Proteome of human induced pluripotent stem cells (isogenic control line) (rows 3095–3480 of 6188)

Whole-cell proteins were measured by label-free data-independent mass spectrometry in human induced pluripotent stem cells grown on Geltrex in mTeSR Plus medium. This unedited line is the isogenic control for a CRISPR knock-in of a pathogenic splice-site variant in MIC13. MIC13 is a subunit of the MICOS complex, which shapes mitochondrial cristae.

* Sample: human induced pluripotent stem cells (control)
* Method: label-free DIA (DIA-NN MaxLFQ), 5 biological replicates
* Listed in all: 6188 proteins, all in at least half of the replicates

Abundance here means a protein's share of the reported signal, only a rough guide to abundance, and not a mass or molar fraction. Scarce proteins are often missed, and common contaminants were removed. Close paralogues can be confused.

| symbol | protein name | share (ppm) | found in |
| --- | --- | --- | --- |
| ANKFY1 | Rabankyrin-5 | 44 | 5/5 |
| ANOS1 | Anosmin-1 | 44 | 5/5 |
| EIF2B5 | Translation initiation factor eIF2B subunit epsilon | 44 | 5/5 |
| EDNRB | Endothelin receptor type B | 44 | 5/5 |
| NEDD8 | Ubiquitin-like protein NEDD8 | 44 | 5/5 |
| HIBADH | 3-hydroxyisobutyrate dehydrogenase, mitochondrial | 44 | 5/5 |
| MRRF | Ribosome-recycling factor, mitochondrial | 44 | 5/5 |
| KIDINS220 | Kinase D-interacting substrate of 220 kDa | 44 | 5/5 |
| LRRC41 | Leucine-rich repeat-containing protein 41 | 44 | 5/5 |
| GPKOW | G-patch domain and KOW motifs-containing protein | 44 | 5/5 |
| TPM2 | Tropomyosin beta chain | 44 | 5/5 |
| BCL2L1 | Bcl-2-like protein 1 | 44 | 5/5 |
| GNG10 | Guanine nucleotide-binding protein G(I)/G(S)/G(O) subunit gamma-10 | 44 | 5/5 |
| CNNM3 | Metal transporter CNNM3 | 44 | 5/5 |
| PIGS | GPI-anchor transamidase component PIGS | 44 | 5/5 |
| CDC42EP2 | Cdc42 effector protein 2 | 44 | 4/5 |
| ANAPC1 | Anaphase-promoting complex subunit 1 | 44 | 5/5 |
| SYT6 | Synaptotagmin-6 | 44 | 5/5 |
| ALG5 | Dolichyl-phosphate beta-glucosyltransferase | 44 | 5/5 |
| RAB3B | Ras-related protein Rab-3B | 44 | 4/5 |
| YIF1B | Protein YIF1B | 44 | 5/5 |
| B3GAT3 | Galactosylgalactosylxylosylprotein 3-beta-glucuronosyltransferase 3 | 44 | 5/5 |
| TRIR | Telomerase RNA component interacting RNase | 44 | 5/5 |
| WDR6 | tRNA (34-2'-O)-methyltransferase regulator WDR6 | 44 | 5/5 |
| LRRFIP1 | Leucine-rich repeat flightless-interacting protein 1 | 44 | 5/5 |
| RBX1 | E3 ubiquitin-protein ligase RBX1 | 43 | 5/5 |
| NCAPD3 | Condensin-2 complex subunit D3 | 43 | 5/5 |
| DNAJC13 | DnaJ homolog subfamily C member 13 | 43 | 5/5 |
| IFNGR1 | Interferon gamma receptor 1 | 43 | 5/5 |
| POLG | DNA polymerase subunit gamma-1 | 43 | 5/5 |
| GLUL | Glutamine synthetase | 43 | 5/5 |
| RP2 | Protein XRP2 | 43 | 5/5 |
| METTL3 | N(6)-adenosine-methyltransferase catalytic subunit METTL3 | 43 | 5/5 |
| CERT1 | Ceramide transfer protein | 43 | 5/5 |
| RPS6KA1 | Ribosomal protein S6 kinase alpha-1 | 43 | 5/5 |
| HSPA14 | Heat shock 70 kDa protein 14 | 43 | 5/5 |
| MID1 | E3 ubiquitin-protein ligase Midline-1 | 43 | 5/5 |
| UBE2V2 | Ubiquitin-conjugating enzyme E2 variant 2 | 43 | 5/5 |
| RHOT1 | Mitochondrial Rho GTPase 1 | 43 | 5/5 |
| MYO1C | Unconventional myosin-Ic | 43 | 5/5 |
| NPEPL1 | Probable aminopeptidase NPEPL1 | 43 | 4/5 |
| GNPAT | Dihydroxyacetone phosphate acyltransferase | 43 | 5/5 |
| GALNT6 | Polypeptide N-acetylgalactosaminyltransferase 6 | 43 | 5/5 |
| NDUFB1 | NADH dehydrogenase [ubiquinone] 1 beta subcomplex subunit 1 | 43 | 5/5 |
| LAMA5 | Laminin subunit alpha-5 | 43 | 5/5 |
| ZNF48 | Zinc finger protein 48 | 43 | 5/5 |
| B2M | Beta-2-microglobulin | 43 | 5/5 |
| GAP43 | Neuromodulin | 43 | 5/5 |
| TEAD3 | Transcriptional enhancer factor TEF-5 | 43 | 5/5 |
| ANKRD46 | Ankyrin repeat domain-containing protein 46 | 43 | 5/5 |
| PIK3C2A | Phosphatidylinositol 4-phosphate 3-kinase C2 domain-containing subunit alpha | 43 | 5/5 |
| NAGK | N-acetyl-D-glucosamine kinase | 43 | 5/5 |
| MDC1 | Mediator of DNA damage checkpoint protein 1 | 43 | 5/5 |
| FRG1 | Protein FRG1 | 43 | 5/5 |
| TTC17 | Tetratricopeptide repeat protein 17 | 43 | 5/5 |
| ANO6 | Anoctamin-6 | 43 | 5/5 |
| NRBP1 | Nuclear receptor-binding protein | 43 | 5/5 |
| ECT2 | Protein ECT2 | 43 | 5/5 |
| EXOC8 | Exocyst complex component 8 | 43 | 5/5 |
| DDX41 | Probable ATP-dependent RNA helicase DDX41 | 43 | 5/5 |
| DDX27 | Probable ATP-dependent RNA helicase DDX27 | 43 | 5/5 |
| ITPR3 | Inositol 1,4,5-trisphosphate-gated calcium channel ITPR3 | 43 | 5/5 |
| BTN2A1 | Butyrophilin subfamily 2 member A1 | 43 | 5/5 |
| GCLM | Glutamate--cysteine ligase regulatory subunit | 43 | 5/5 |
| ZNF10 | Zinc finger protein 10 | 43 | 5/5 |
| BRD9 | Bromodomain-containing protein 9 | 43 | 5/5 |
| SYT2 | Synaptotagmin-2 | 43 | 5/5 |
| SELENOH | Selenoprotein H | 43 | 5/5 |
| FHOD1 | FH1/FH2 domain-containing protein 1 | 43 | 5/5 |
| GGT7 | Glutathione hydrolase 7 | 43 | 5/5 |
| DDR1 | Epithelial discoidin domain-containing receptor 1 | 42 | 5/5 |
| ROCK2 | Rho-associated protein kinase 2 | 42 | 5/5 |
| SEC24A | Protein transport protein Sec24A | 42 | 5/5 |
| PTPRK | Receptor-type tyrosine-protein phosphatase kappa | 42 | 5/5 |
| RNF13 | E3 ubiquitin-protein ligase RNF13 | 42 | 5/5 |
| ZNF318 | Zinc finger protein 318 | 42 | 5/5 |
| EIF2B2 | Translation initiation factor eIF2B subunit beta | 42 | 5/5 |
| NOVA2 | RNA-binding protein Nova-2 | 42 | 5/5 |
| TIMMDC1 | Complex I assembly factor TIMMDC1, mitochondrial | 42 | 5/5 |
| TRIAP1 | TP53-regulated inhibitor of apoptosis 1 | 42 | 5/5 |
| AMFR | E3 ubiquitin-protein ligase AMFR | 42 | 5/5 |
| PTAR1 | Protein prenyltransferase alpha subunit repeat-containing protein 1 | 42 | 5/5 |
| ARHGEF10 | Rho guanine nucleotide exchange factor 10 | 42 | 5/5 |
| WDR12 | Ribosome biogenesis protein WDR12 | 42 | 5/5 |
| ZW10 | Centromere/kinetochore protein zw10 homolog | 42 | 5/5 |
| SOX2 | Transcription factor SOX-2 | 42 | 5/5 |
| RNH1 | Ribonuclease inhibitor | 42 | 5/5 |
| LLPH | Protein LLP homolog | 42 | 5/5 |
| B4GALT4 | Beta-1,4-galactosyltransferase 4 | 42 | 5/5 |
| SDF2L1 | Stromal cell-derived factor 2-like protein 1 | 42 | 5/5 |
| DHODH | Dihydroorotate dehydrogenase (quinone), mitochondrial | 42 | 5/5 |
| UBAP2 | Ubiquitin-associated protein 2 | 42 | 5/5 |
| GMPPB | Mannose-1-phosphate guanylyltransferase catalytic subunit beta | 42 | 5/5 |
| RBM6 | RNA-binding protein 6 | 42 | 5/5 |
| SUPT4H1 | Transcription elongation factor SPT4 | 42 | 5/5 |
| GBA2 | Non-lysosomal glucosylceramidase | 42 | 5/5 |
| MED20 | Mediator of RNA polymerase II transcription subunit 20 | 42 | 5/5 |
| LRIG2 | Leucine-rich repeats and immunoglobulin-like domains protein 2 | 42 | 5/5 |
| NDUFAB1 | Acyl carrier protein, mitochondrial | 42 | 5/5 |
| RRP7A | Ribosomal RNA-processing protein 7 homolog A | 42 | 5/5 |
| COG8 | Conserved oligomeric Golgi complex subunit 8 | 41 | 5/5 |
| ACADVL | Very long-chain specific acyl-CoA dehydrogenase, mitochondrial | 41 | 5/5 |
| C6orf120 | UPF0669 protein C6orf120 | 41 | 5/5 |
| KMT2D | Histone-lysine N-methyltransferase 2D | 41 | 5/5 |
| THAP11 | THAP domain-containing protein 11 | 41 | 5/5 |
| UBL5 | Ubiquitin-like protein 5 | 41 | 5/5 |
| UGT3A2 | UDP-glucuronosyltransferase 3A2 | 41 | 5/5 |
| DTNB | Dystrobrevin beta | 41 | 5/5 |
| DCAF13 | DDB1- and CUL4-associated factor 13 | 41 | 5/5 |
| INTS12 | Integrator complex subunit 12 | 41 | 5/5 |
| PLPBP | Pyridoxal phosphate homeostasis protein | 41 | 5/5 |
| MAU2 | MAU2 chromatid cohesion factor homolog | 41 | 5/5 |
| FHL3 | Four and a half LIM domains protein 3 | 41 | 5/5 |
| GAR1 | H/ACA ribonucleoprotein complex subunit 1 | 41 | 5/5 |
| APPL1 | DCC-interacting protein 13-alpha | 41 | 5/5 |
| PIH1D1 | PIH1 domain-containing protein 1 | 41 | 5/5 |
| PATZ1 | POZ-, AT hook-, and zinc finger-containing protein 1 | 41 | 5/5 |
| TPRN | Taperin | 41 | 5/5 |
| PRP4K | Serine/threonine-protein kinase PRP4 homolog | 41 | 5/5 |
| CA14 | Carbonic anhydrase 14 | 41 | 5/5 |
| NUDT12 | NAD-capped RNA hydrolase NUDT12 | 41 | 5/5 |
| PINX1 | PIN2/TERF1-interacting telomerase inhibitor 1 | 41 | 5/5 |
| ISCA2 | Iron-sulfur cluster assembly 2 homolog, mitochondrial | 41 | 5/5 |
| MPP2 | MAGUK p55 subfamily member 2 | 41 | 5/5 |
| ADISSP | Adipose-secreted signaling protein | 41 | 5/5 |
| BCAT2 | Branched-chain-amino-acid aminotransferase, mitochondrial | 41 | 5/5 |
| TMEM41A | Transmembrane protein 41A | 41 | 5/5 |
| ASAH1 | Acid ceramidase | 41 | 5/5 |
| SLK | STE20-like serine/threonine-protein kinase | 41 | 5/5 |
| RAB5A | Ras-related protein Rab-5A | 41 | 5/5 |
| DDI2 | Protein DDI1 homolog 2 | 41 | 5/5 |
| ACSS3 | Acyl-CoA synthetase short-chain family member 3, mitochondrial | 41 | 5/5 |
| MRPS21 | Small ribosomal subunit protein bS21m | 41 | 5/5 |
| DNPH1 | 5-hydroxymethyl-dUMP N-hydrolase | 41 | 5/5 |
| OSGEPL1 | tRNA N6-adenosine threonylcarbamoyltransferase, mitochondrial | 41 | 5/5 |
| LGALS3BP | Galectin-3-binding protein | 41 | 5/5 |
| RAP1BL/RAP1B | Ras-related protein Rap-1b-like protein | 41 | 5/5 |
| SLC9A1 | Sodium/hydrogen exchanger 1 | 41 | 5/5 |
| FAM234B | Protein FAM234B | 41 | 5/5 |
| CYB5R1 | NADH-cytochrome b5 reductase 1 | 41 | 5/5 |
| PTBP2 | Polypyrimidine tract-binding protein 2 | 41 | 5/5 |
| SLC39A6 | Zinc transporter ZIP6 | 41 | 5/5 |
| PHAX | Phosphorylated adapter RNA export protein | 41 | 5/5 |
| CCDC8 | Coiled-coil domain-containing protein 8 | 41 | 5/5 |
| PHLDB2 | Pleckstrin homology-like domain family B member 2 | 41 | 5/5 |
| MTCL1 | Microtubule cross-linking factor 1 | 41 | 5/5 |
| MRPL42 | Large ribosomal subunit protein mL42 | 41 | 4/5 |
| SURF2 | Surfeit locus protein 2 | 41 | 5/5 |
| TELO2 | Telomere length regulation protein TEL2 homolog | 41 | 5/5 |
| TERF1 | Telomeric repeat-binding factor 1 | 41 | 5/5 |
| MED19 | Mediator of RNA polymerase II transcription subunit 19 | 41 | 5/5 |
| ANXA1 | Annexin A1 | 40 | 5/5 |
| NKRF | NF-kappa-B-repressing factor | 40 | 5/5 |
| HAUS1 | HAUS augmin-like complex subunit 1 | 40 | 5/5 |
| MMAB | Corrinoid adenosyltransferase MMAB | 40 | 5/5 |
| PPP6R1 | Serine/threonine-protein phosphatase 6 regulatory subunit 1 | 40 | 5/5 |
| BID | BH3-interacting domain death agonist | 40 | 5/5 |
| POLR2L | DNA-directed RNA polymerases I, II, and III subunit RPABC5 | 40 | 5/5 |
| MIS18A | Protein Mis18-alpha | 40 | 5/5 |
| SELENOK | Selenoprotein K | 40 | 4/5 |
| MAN1A2 | Mannosyl-oligosaccharide 1,2-alpha-mannosidase IB | 40 | 5/5 |
| TIA1 | Cytotoxic granule associated RNA binding protein TIA1 | 40 | 5/5 |
| ZNF675 | Zinc finger protein 675 | 40 | 5/5 |
| INTS5 | Integrator complex subunit 5 | 40 | 5/5 |
| PEPD | Xaa-Pro dipeptidase | 40 | 5/5 |
| SH3BP4 | SH3 domain-binding protein 4 | 40 | 5/5 |
| TTF2 | Transcription termination factor 2 | 40 | 5/5 |
| TMEM201 | Transmembrane protein 201 | 40 | 5/5 |
| EMG1 | Ribosomal RNA small subunit methyltransferase NEP1 | 40 | 5/5 |
| LIMS1 | LIM and senescent cell antigen-like-containing domain protein 1 | 40 | 5/5 |
| RARS2 | Probable arginine--tRNA ligase, mitochondrial | 40 | 5/5 |
| ATL1 | Atlastin-1 | 40 | 5/5 |
| FABP3 | Fatty acid-binding protein, heart | 40 | 5/5 |
| MLST8 | Target of rapamycin complex subunit LST8 | 40 | 5/5 |
| LIN28B | Protein lin-28 homolog B | 40 | 5/5 |
| ABCC4 | ATP-binding cassette sub-family C member 4 | 40 | 5/5 |
| SPOUT1 | 28S rRNA (uridine-N(3))-methyltransferase | 40 | 5/5 |
| ZC3HC1 | Zinc finger C3HC-type protein 1 | 40 | 5/5 |
| PCDHGA10 | Protocadherin gamma-A10 | 40 | 4/5 |
| FANCD2 | Fanconi anemia group D2 protein | 40 | 5/5 |
| RICTOR | Rapamycin-insensitive companion of mTOR | 40 | 5/5 |
| CD44 | CD44 antigen | 40 | 5/5 |
| VAMP7 | Vesicle-associated membrane protein 7 | 40 | 5/5 |
| PALM3 | Paralemmin-3 | 40 | 5/5 |
| GBA1 | Lysosomal acid glucosylceramidase | 40 | 5/5 |
| SLC25A4 | ADP/ATP translocase 1 | 40 | 5/5 |
| OGFR | Opioid growth factor receptor | 40 | 5/5 |
| RABGGTB | Geranylgeranyl transferase type-2 subunit beta | 40 | 5/5 |
| ITGA5 | Integrin alpha-5 | 40 | 5/5 |
| LRCH4 | Leucine-rich repeat and calponin homology domain-containing protein 4 | 40 | 5/5 |
| ACVR1 | Activin receptor type-1 | 40 | 4/5 |
| MEPCE | 7SK snRNA methylphosphate capping enzyme | 40 | 5/5 |
| MMP15 | Matrix metalloproteinase-15 | 40 | 5/5 |
| NELFA | Negative elongation factor A | 40 | 5/5 |
| PEF1 | Peflin | 40 | 5/5 |
| EXOSC7 | Exosome complex component RRP42 | 40 | 5/5 |
| DPP9 | Dipeptidyl peptidase 9 | 40 | 5/5 |
| VAV2 | Guanine nucleotide exchange factor VAV2 | 39 | 5/5 |
| POM121C | Nuclear envelope pore membrane protein POM 121C | 39 | 5/5 |
| ATP11C | Phospholipid-transporting ATPase IG | 39 | 5/5 |
| COQ6 | Ubiquinone biosynthesis monooxygenase COQ6, mitochondrial | 39 | 5/5 |
| INTS7 | Integrator complex subunit 7 | 39 | 5/5 |
| ATXN10 | Ataxin-10 | 39 | 5/5 |
| ZNF131 | Zinc finger protein 131 | 39 | 5/5 |
| FOXK2 | Forkhead box protein K2 | 39 | 5/5 |
| TOLLIP | Toll-interacting protein | 39 | 5/5 |
| PAXIP1 | PAX-interacting protein 1 | 39 | 5/5 |
| MRPL40 | Large ribosomal subunit protein mL40 | 39 | 5/5 |
| SETD3 | Actin-histidine N-methyltransferase | 39 | 5/5 |
| FUT11 | GDP-fucose protein O-fucosyltransferase 4 | 39 | 5/5 |
| ZC3H7B | Zinc finger CCCH domain-containing protein 7B | 39 | 5/5 |
| DNAJB1 | DnaJ homolog subfamily B member 1 | 39 | 5/5 |
| INA | Alpha-internexin | 39 | 5/5 |
| FOXRED1 | FAD-dependent oxidoreductase domain-containing protein 1 | 39 | 5/5 |
| DECR2 | Peroxisomal 2,4-dienoyl-CoA reductase [(3E)-enoyl-CoA-producing] | 39 | 5/5 |
| TUT4 | Terminal uridylyltransferase 4 | 39 | 5/5 |
| TRMT1L | tRNA (guanine(27)-N(2))-dimethyltransferase | 39 | 5/5 |
| PSME3IP1 | PSME3-interacting protein | 39 | 5/5 |
| TSG101 | Tumor susceptibility gene 101 protein | 39 | 5/5 |
| KDR | Vascular endothelial growth factor receptor 2 | 39 | 5/5 |
| GABPA | GA-binding protein alpha chain | 39 | 5/5 |
| DTL | Denticleless protein homolog | 39 | 5/5 |
| ORC3 | Origin recognition complex subunit 3 | 39 | 5/5 |
| HLTF | Helicase-like transcription factor | 39 | 5/5 |
| CCNT2 | Cyclin-T2 | 39 | 5/5 |
| ERC1 | ELKS/Rab6-interacting/CAST family member 1 | 39 | 5/5 |
| MARVELD3 | MARVEL domain-containing protein 3 | 39 | 5/5 |
| PCYOX1L | Prenylcysteine oxidase 1-like | 39 | 5/5 |
| RHOB | Rho-related GTP-binding protein RhoB | 39 | 5/5 |
| PEX14 | Peroxisomal membrane protein PEX14 | 39 | 5/5 |
| COL6A2 | Collagen alpha-2(VI) chain | 39 | 5/5 |
| MTERF3 | Transcription termination factor 3, mitochondrial | 39 | 5/5 |
| ZNF532 | Zinc finger protein 532 | 39 | 5/5 |
| CDK5 | Cyclin-dependent kinase 5 | 39 | 5/5 |
| SCARB2 | Lysosome membrane protein 2 | 39 | 5/5 |
| SMCHD1 | Structural maintenance of chromosomes flexible hinge domain-containing protein 1 | 39 | 5/5 |
| ADPRS | ADP-ribosylhydrolase ARH3 | 39 | 5/5 |
| PPME1 | Protein phosphatase methylesterase 1 | 39 | 5/5 |
| MED11 | Mediator of RNA polymerase II transcription subunit 11 | 39 | 5/5 |
| SLC4A7 | Sodium bicarbonate cotransporter 3 | 38 | 5/5 |
| RAB31 | Ras-related protein Rab-31 | 38 | 5/5 |
| INTS3 | Integrator complex subunit 3 | 38 | 5/5 |
| FRMD8 | FERM domain-containing protein 8 | 38 | 5/5 |
| ELP3 | Elongator complex protein 3 | 38 | 5/5 |
| SSNA1 | Microtubule nucleation factor SSNA1 | 38 | 5/5 |
| ZC3H14 | Zinc finger CCCH domain-containing protein 14 | 38 | 5/5 |
| PLIN3 | Perilipin-3 | 38 | 5/5 |
| CSNK1D | Casein kinase I isoform delta | 38 | 5/5 |
| KIFBP | KIF-binding protein | 38 | 5/5 |
| POLR3E | DNA-directed RNA polymerase III subunit RPC5 | 38 | 5/5 |
| RNASEH2A | Ribonuclease H2 subunit A | 38 | 5/5 |
| HEATR1 | HEAT repeat-containing protein 1 | 38 | 5/5 |
| ZFP36L2 | mRNA decay activator protein ZFP36L2 | 38 | 5/5 |
| ARFGAP2 | ADP-ribosylation factor GTPase-activating protein 2 | 38 | 5/5 |
| USP36 | Ubiquitin carboxyl-terminal hydrolase 36 | 38 | 5/5 |
| FKBP5 | Peptidyl-prolyl cis-trans isomerase FKBP5 | 38 | 5/5 |
| PTPRG | Receptor-type tyrosine-protein phosphatase gamma | 38 | 5/5 |
| COL18A1 | Collagen alpha-1(XVIII) chain | 38 | 5/5 |
| RETREG3 | Reticulophagy regulator 3 | 38 | 5/5 |
| TRIP10 | Cdc42-interacting protein 4 | 38 | 5/5 |
| VPS39 | Vam6/Vps39-like protein | 38 | 5/5 |
| KIAA1671 | Uncharacterized protein KIAA1671 | 38 | 5/5 |
| USP6NL | USP6 N-terminal-like protein | 38 | 3/5 |
| DNAJC16 | DnaJ homolog subfamily C member 16 | 38 | 5/5 |
| NCOR2 | Nuclear receptor corepressor 2 | 38 | 5/5 |
| TRIP11 | Thyroid receptor-interacting protein 11 | 38 | 5/5 |
| TMX4 | Thioredoxin-related transmembrane protein 4 | 38 | 5/5 |
| GABRB3 | Gamma-aminobutyric acid receptor subunit beta-3 | 38 | 5/5 |
| COMTD1 | Catechol O-methyltransferase domain-containing protein 1 | 38 | 5/5 |
| WASF2 | Actin-binding protein WASF2 | 38 | 5/5 |
| TSNAX | Translin-associated protein X | 38 | 5/5 |
| UXS1 | UDP-glucuronic acid decarboxylase 1 | 38 | 5/5 |
| LAMA1 | Laminin subunit alpha-1 | 38 | 5/5 |
| MICU2 | Calcium uptake protein 2, mitochondrial | 38 | 5/5 |
| VPS33A | Vacuolar protein sorting-associated protein 33A | 38 | 5/5 |
| RPUSD2 | Pseudouridylate synthase RPUSD2 | 38 | 5/5 |
| TYRO3 | Tyrosine-protein kinase receptor TYRO3 | 38 | 5/5 |
| NAGLU | Alpha-N-acetylglucosaminidase | 38 | 5/5 |
| ZNF512 | Zinc finger protein 512 | 38 | 5/5 |
| ALAS1 | 5-aminolevulinate synthase, non-specific, mitochondrial | 38 | 5/5 |
| EP400 | E1A-binding protein p400 | 38 | 5/5 |
| MAOB | Amine oxidase [flavin-containing] B | 38 | 5/5 |
| MIOS | GATOR2 complex protein MIOS | 38 | 5/5 |
| XPO4 | Exportin-4 | 38 | 5/5 |
| SNTB2 | Beta-2-syntrophin | 38 | 5/5 |
| TOR1B | Torsin-1B | 38 | 5/5 |
| IGSF3 | Immunoglobulin superfamily member 3 | 38 | 5/5 |
| KIAA1217 | Sickle tail protein homolog | 38 | 5/5 |
| PCF11 | Pre-mRNA cleavage complex 2 protein Pcf11 | 38 | 5/5 |
| PHF8 | Histone lysine demethylase PHF8 | 38 | 5/5 |
| FAF1 | FAS-associated factor 1 | 37 | 5/5 |
| OSBPL11 | Oxysterol-binding protein-related protein 11 | 37 | 5/5 |
| PLRG1 | Pleiotropic regulator 1 | 37 | 5/5 |
| DCP1B | mRNA-decapping enzyme 1B | 37 | 5/5 |
| GPC3 | Glypican-3 | 37 | 5/5 |
| UCK2 | Uridine-cytidine kinase 2 | 37 | 5/5 |
| RABL6 | Rab-like protein 6 | 37 | 5/5 |
| ATP13A3 | Polyamine-transporting ATPase 13A3 | 37 | 5/5 |
| MSTO1 | Protein misato homolog 1 | 37 | 5/5 |
| ZFR | Zinc finger RNA-binding protein | 37 | 5/5 |
| PMEL | Melanocyte protein PMEL | 37 | 5/5 |
| ARHGAP35 | Rho GTPase-activating protein 35 | 37 | 5/5 |
| CRKL | Crk-like protein | 37 | 5/5 |
| CDK16 | Cyclin-dependent kinase 16 | 37 | 5/5 |
| WDR3 | WD repeat-containing protein 3 | 37 | 5/5 |
| NT5DC3 | 5'-nucleotidase domain-containing protein 3 | 37 | 5/5 |
| RMI2 | RecQ-mediated genome instability protein 2 | 37 | 4/5 |
| THOC2 | THO complex subunit 2 | 37 | 5/5 |
| TRIP12 | E3 ubiquitin-protein ligase TRIP12 | 37 | 5/5 |
| BNIP3 | BCL2/adenovirus E1B 19 kDa protein-interacting protein 3 | 37 | 5/5 |
| DGUOK | Deoxyguanosine kinase, mitochondrial | 37 | 5/5 |
| ABCF3 | ATP-binding cassette sub-family F member 3 | 37 | 5/5 |
| WWP2 | NEDD4-like E3 ubiquitin-protein ligase WWP2 | 37 | 5/5 |
| SMAD5 | Mothers against decapentaplegic homolog 5 | 37 | 5/5 |
| CADM4 | Cell adhesion molecule 4 | 37 | 5/5 |
| CYRIB | CYFIP-related Rac1 interactor B | 37 | 5/5 |
| ARVCF | Splicing regulator ARVCF | 37 | 5/5 |
| TMF1 | TATA element modulatory factor | 37 | 5/5 |
| AMT | Aminomethyltransferase, mitochondrial | 37 | 5/5 |
| DBR1 | Lariat debranching enzyme | 37 | 5/5 |
| HSD17B11 | Estradiol 17-beta-dehydrogenase 11 | 37 | 5/5 |
| KAT8 | Histone acetyltransferase KAT8 | 37 | 5/5 |
| VPS18 | Vacuolar protein sorting-associated protein 18 homolog | 37 | 5/5 |
| GAPVD1 | GTPase-activating protein and VPS9 domain-containing protein 1 | 37 | 5/5 |
| PPFIA1 | Liprin-alpha-1 | 37 | 5/5 |
| GCAT | 2-amino-3-ketobutyrate coenzyme A ligase, mitochondrial | 37 | 5/5 |
| MCAT | Malonyl-CoA-acyl carrier protein transacylase, mitochondrial | 37 | 5/5 |
| CAMKV | CaM kinase-like vesicle-associated protein | 37 | 5/5 |
| BDH2 | Dehydrogenase/reductase SDR family member 6 | 37 | 4/5 |
| ZNF629 | Zinc finger protein 629 | 37 | 5/5 |
| ACOT8 | Acyl-coenzyme A thioesterase 8 | 37 | 5/5 |
| TEX264 | Testis-expressed protein 264 | 37 | 4/5 |
| WAC | WW domain-containing adapter protein with coiled-coil | 37 | 5/5 |
| POP7 | Ribonuclease P protein subunit p20 | 37 | 5/5 |
| FBXO2 | F-box only protein 2 | 37 | 5/5 |
| CUSTOS | Protein CUSTOS | 37 | 5/5 |
| ZNF462 | Zinc finger protein 462 | 37 | 5/5 |
| GFM2 | Ribosome-releasing factor 2, mitochondrial | 37 | 5/5 |
| RTF1 | RNA polymerase-associated protein RTF1 homolog | 37 | 5/5 |
| LDAH | Lipid droplet-associated hydrolase | 37 | 5/5 |
| BLM | RecQ-like DNA helicase BLM | 36 | 5/5 |
| APIP | Methylthioribulose-1-phosphate dehydratase | 36 | 5/5 |
| DCAF7 | DDB1- and CUL4-associated factor 7 | 36 | 5/5 |
| HTT | Huntingtin | 36 | 5/5 |
| C19orf25 | UPF0449 protein C19orf25 | 36 | 5/5 |
| ATP6V0A2 | V-type proton ATPase 116 kDa subunit a 2 | 36 | 5/5 |
| INTS14 | Integrator complex subunit 14 | 36 | 5/5 |
| FADS3 | Fatty acid desaturase 3 | 36 | 5/5 |
| PTGIS | Prostacyclin synthase | 36 | 5/5 |
| XRCC1 | DNA repair protein XRCC1 | 36 | 5/5 |
| KCT2 | Keratinocyte-associated transmembrane protein 2 | 36 | 5/5 |
| RASSF7 | Ras association domain-containing protein 7 | 36 | 5/5 |
| NOL11 | Nucleolar protein 11 | 36 | 5/5 |
| TLK2 | Serine/threonine-protein kinase tousled-like 2 | 36 | 5/5 |
| FUCA1 | Tissue alpha-L-fucosidase | 36 | 5/5 |
| CARMIL1 | F-actin-uncapping protein LRRC16A | 36 | 5/5 |
| GALNT12 | Polypeptide N-acetylgalactosaminyltransferase 12 | 36 | 5/5 |
| YTHDF1 | YTH domain-containing family protein 1 | 36 | 5/5 |
| BCKDK | Branched-chain alpha-ketoacid dehydrogenase kinase | 36 | 5/5 |
| CCNT1 | Cyclin-T1 | 36 | 5/5 |
| STK38L | Serine/threonine-protein kinase 38-like | 36 | 5/5 |
| AIP | AH receptor-interacting protein | 36 | 5/5 |
| NOS1AP | Carboxyl-terminal PDZ ligand of neuronal nitric oxide synthase protein | 36 | 5/5 |
| RELCH | RAB11-binding protein RELCH | 36 | 5/5 |
| PGAP4 | GPI-N-acetylgalactosamine transferase PGAP4 | 36 | 5/5 |
| LCMT1 | Leucine carboxyl methyltransferase 1 | 36 | 5/5 |
| NDUFS4 | NADH dehydrogenase [ubiquinone] iron-sulfur protein 4, mitochondrial | 36 | 5/5 |
| TSC22D2 | TSC22 domain family protein 2 | 36 | 5/5 |
| AFG2A | ATPase family gene 2 protein homolog A | 36 | 5/5 |
| FAM169A | Soluble lamin-associated protein of 75 kDa | 36 | 5/5 |
| ARSB | Arylsulfatase B | 36 | 5/5 |
| HDAC1 | Histone deacetylase 1 | 36 | 5/5 |
| CUL4B | Cullin-4B | 36 | 5/5 |
| SFSWAP | Splicing factor, suppressor of white-apricot homolog | 36 | 5/5 |
| TRMT6 | tRNA (adenine(58)-N(1))-methyltransferase non-catalytic subunit TRM6 | 36 | 5/5 |
| ZC3H18 | Zinc finger CCCH domain-containing protein 18 | 36 | 5/5 |
| MED23 | Mediator of RNA polymerase II transcription subunit 23 | 36 | 5/5 |
| SUPV3L1 | ATP-dependent RNA helicase SUPV3L1, mitochondrial | 36 | 5/5 |
| GIGYF1 | GRB10-interacting GYF protein 1 | 36 | 5/5 |
| TERF2 | Telomeric repeat-binding factor 2 | 36 | 5/5 |
| MAP2K6 | Dual specificity mitogen-activated protein kinase kinase 6 | 36 | 5/5 |
| CHST6 | Carbohydrate sulfotransferase 6 | 36 | 5/5 |
| AAK1 | AP2-associated protein kinase 1 | 36 | 4/5 |
| NAA35 | N-alpha-acetyltransferase 35, NatC auxiliary subunit | 36 | 5/5 |
| XPNPEP3 | Xaa-Pro aminopeptidase 3 | 36 | 5/5 |
| MTERF4 | Transcription termination factor 4, mitochondrial | 36 | 5/5 |